Amino acids and related amino compounds in fasting blood serum of overweight and obese human adolescents before a short exercise programme

Fasting serum was collected from overweight and obese American Indian adolescents before a short training programme of 10 exercise sessions over 5 weeks. Free amino acids and related amino compounds were measured with a targeted LC-MS/MS panel. The material is serum rather than plasma, so blood was allowed to clot before separation.

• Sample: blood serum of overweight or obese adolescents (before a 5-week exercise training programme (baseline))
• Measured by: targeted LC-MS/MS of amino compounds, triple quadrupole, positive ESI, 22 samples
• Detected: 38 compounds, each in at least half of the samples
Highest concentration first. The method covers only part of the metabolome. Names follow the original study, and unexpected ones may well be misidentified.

1. Glutamine
2. Alanine
3. Glycine
4. Valine
5. Proline
6. Lysine
7. Leucine
8. Threonine
9. Serine
10. Histidine
11. Arginine
12. Isoleucine
13. Phenylalanine
14. Tyrosine
15. Taurine
16. Ornithine
17. Glutamic acid
18. Tryptophan
19. Asparagine
20. Citrulline
21. Cystine
22. Methionine
23. 2-Aminobutyric acid
24. Aspartic acid
25. Hydroxyproline
26. Ethanolamine
27. 1-Methylhistidine
28. 3-Methylhistidine
29. beta-Alanine
30. allo-Isoleucine
31. Sarcosine
32. Hydroxylysine
33. 3-Aminoisobutyric acid
34. 2-Aminoadipic acid
35. Homocystine
36. Cystathionine
37. Phosphoethanolamine
38. 4-Aminobutyric acid

Glutamine, alanine, glycine and valine are the most abundant compounds. Aspartic acid and cystine rank higher than they typically do in plasma, consistent with serum, where clotting and the longer handling can release or preserve some amino acids differently.